Title: Bacillus subtilis yhdF (Uncharacterized oxidoreductase YhdF)

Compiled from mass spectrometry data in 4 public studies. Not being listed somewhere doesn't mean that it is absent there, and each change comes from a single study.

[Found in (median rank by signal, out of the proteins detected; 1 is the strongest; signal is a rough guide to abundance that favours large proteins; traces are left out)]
  pellicle biofilm; #1100 of 2500 (1 study)

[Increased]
  75 g/L surfactin (10 min) vs untreated [Bacillus subtilis strain 168 (KM0) cells grown in mineral salt medium]: 8.2x (n=3)
  3% ethanol (60 min) vs untreated [Bacillus subtilis PY79 wild-type cells]: quantified only in WT ethanol (n=3)
  3% ethanol (60 min) vs untreated, in stressosome deletion strain [Bacillus subtilis PY79 cells with clean deletion of rsbRA-rsbS and all other stressosome components]: quantified only in Deletion ethanol (n=3)
  3% ethanol (60 min) vs untreated, in rsbRA/rsbS stop-codon strain [Bacillus subtilis PY79 cells with stop codons in rsbRA and rsbS and deletion of other stressosome components]: quantified only in Stop ethanol (n=3)
  15 min at 54 °C vs before heat shock, wild type [Bacillus subtilis cultures grown in LB medium at 37 °C]: quantified only in WT 15 min (n=3)
  30 min at 54 °C vs before heat shock, wild type [Bacillus subtilis cultures grown in LB medium at 37 °C]: quantified only in WT 30 min (n=3)
  60 min at 54 °C vs before heat shock, wild type [Bacillus subtilis cultures grown in LB medium at 37 °C]: quantified only in WT 60 min (n=3)
  ymcA deletion vs wild type, before heat shock [Bacillus subtilis cultures grown in LB medium at 37 °C]: quantified only in ymcA 0 min (n=3)
  transition phase vs late exponential phase, wild type [Bacillus subtilis 168 cells grown in LB]: 2.9x (n=4)
  transition phase vs late exponential phase, ymcA deletion [Bacillus subtilis 168 cells grown in LB]: 7.9x (n=4)
  transition phase vs late exponential phase, (p)ppGpp0 mutant [Bacillus subtilis 168 cells grown in LB]: 22x (n=4)
  transition phase vs late exponential phase, (p)ppGpp0 ymcA double mutant [Bacillus subtilis 168 cells grown in LB]: quantified only in ppGpp0 ΔymcA transition (n=4)

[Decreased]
  20 h vs 8 h of biofilm growth [pellicle biofilm of Bacillus subtilis NCIB 3610]: 21x (n=3)
  32 h vs 8 h of biofilm growth [pellicle biofilm of Bacillus subtilis NCIB 3610]: 9.5x (n=3)